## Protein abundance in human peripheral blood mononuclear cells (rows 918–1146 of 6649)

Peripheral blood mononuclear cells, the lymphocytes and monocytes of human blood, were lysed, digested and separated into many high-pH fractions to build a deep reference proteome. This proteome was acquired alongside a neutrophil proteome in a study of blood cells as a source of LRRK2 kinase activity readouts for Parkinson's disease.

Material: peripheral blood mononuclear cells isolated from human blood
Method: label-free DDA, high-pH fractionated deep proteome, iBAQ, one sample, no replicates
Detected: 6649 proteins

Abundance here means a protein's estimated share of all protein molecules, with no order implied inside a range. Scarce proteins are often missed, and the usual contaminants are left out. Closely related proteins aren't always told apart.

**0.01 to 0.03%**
ADD1
ADD3
AIFM1
AKR1B1
ALAD
ALDH2
ALDOC
ANXA4
APP
ARCN1
ARF5
ARHGAP18
ARHGAP25
ATP1A1
ATP6V1B2
BSG
C2orf88
CAB39
CACYBP
CAND1
CARHSP1
CBFB
CCDC158
CD151
CD247
CDV3
CELF2
CIRBP
CLEC1B
CNPY2
CNPY3
COMT
COPA
COPB1
COPZ1
CORO1B
COX7A2L
CPNE3
CPT1A
CSNK2A1/CSNK2A3
CTSB
CTSC
CTSH
CYFIP2
DAP
DCK
DCTN1
DNAJA1
DNAJB1
DNAJC9
DPM3
DYNLL1
DYNLRB1
ECHS1
EIF2S2
EIF3C/EIF3CL
EIF3G
EIF3I
EIF3K
EIF4B
EIF4E
EIF6
EMILIN1
ESYT2
F5
FARSB
FBP1
FEN1
FLOT1
FN3K
G3BP1
GATC
GBP1
GCLM
GIMAP5
GLO1
GNG2
GORASP2
GSDMD
GSS
GYG1
GZMA
GZMH
HARS1
HEXB
HLA-DRB1
HMOX2
HSD17B4
IFI16
IMPA1
INF2
IST1
ITGA2
ITGAL
KCTD12
KLC1
KRAS
LAMP2
LBR
LRRFIP2
LY6G6F
LYPLA2
LZIC
MAGOH/MAGOHB
MAVS
MCU
MINDY1
MTCH2
MTURN
MYO1F
NANS
NDRG1
NDUFA10
NDUFA13
NDUFB5
NDUFS1
NENF
NID1
NIPSNAP2
NOP58
OCIAD1
OGDH
PABPN1/BCL2L2
PAFAH1B1
PAICS
PDCD5
PDCD6
PDHB
PDLIM5
PFDN5
PFDN6
PIN1
PLEKHO2
PLIN3
PMVK
PPIL1
PPP1CB
PPP2CA
PPP3CA
PRF1
PROS1
PRPF19
PRPS1
PRR14
PSMC2
PSMC3
PSMC5
PSMD11
PSMD2
PTMS
PTPN12
PTPRJ
PTRHD1
PURA
RAB21
RAB2A
RAB5B
RAB6A
RAB8A
RACK1
RALB
RAP1GDS1
RASA3
RBM14
RBM39
ROCK2
RPL23
RPL27A
RPN2
RPS6KA3
RTRAF
RUVBL2
SARS1
SCAMP2
SDHA
SDHB
SELENOH
SELP
SEPTIN1
SERF2
SERPINE1
SF1
SF3B2
SHMT2
SLFN5
SMIM1
SNRPA
SNU13
SRSF10
SRSF9
STK10
STRAP
SULT1A3/SULT1A4
SUMO1
SUN2
SYK
TAF15
TARDBP
TECR
TF
TGFB1I1
THRAP3
TIMM13
TMED2
TMED5
TNFAIP8L2
TPD52
TPP1
TPP2
TRIM25
TST
UBA7
UBE2M
UBXN1
UCHL3
UQCR10
UQCRQ
USO1
USP14
VAMP7
VAPB
VAT1
VBP1
VPS35
VTN
WASF2
WDR44
XPNPEP1
ZNF207